## SEC31B, SEC31 homolog B, COPII coat complex component, Gallus gallus

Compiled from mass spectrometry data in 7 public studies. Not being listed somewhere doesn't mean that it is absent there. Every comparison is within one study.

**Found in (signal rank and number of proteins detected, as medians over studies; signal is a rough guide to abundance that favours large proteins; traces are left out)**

liver — no. 870 of 5300 (1 study)
bursa of Fabricius (Gallus gallus with Reticuloendotheliosis virus) — no. 1600 of 5600 (1 study)
chondrogenic micromass culture — no. 2100 of 5900 (1 study)
midbrain — no. 2300 of 5800 (1 study)
brain — no. 2600 of 6300 (1 study)
DT40 cells — no. 2500 of 4100 (1 study)

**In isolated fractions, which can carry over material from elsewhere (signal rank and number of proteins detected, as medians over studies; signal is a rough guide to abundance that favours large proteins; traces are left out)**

DT40 cells, chromatin — no. 1000 of 4200 (1 study)

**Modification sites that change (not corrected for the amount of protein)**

S813 phosphorylation (A0A3Q2TX69): 4 h incubation at 37.8 °C vs diapause — chicken embryos (blastoderm) — 1.5× higher (n=3)
T821 phosphorylation (A0A3Q2TX69): diapause (cold storage at 16 °C for about a week) vs fresh — chicken embryos (blastoderm) — 1.5× lower (n=3)
T821 phosphorylation (A0A3Q2TX69): 4 h incubation at 37.8 °C vs diapause — chicken embryos (blastoderm) — 1.7× higher (n=3)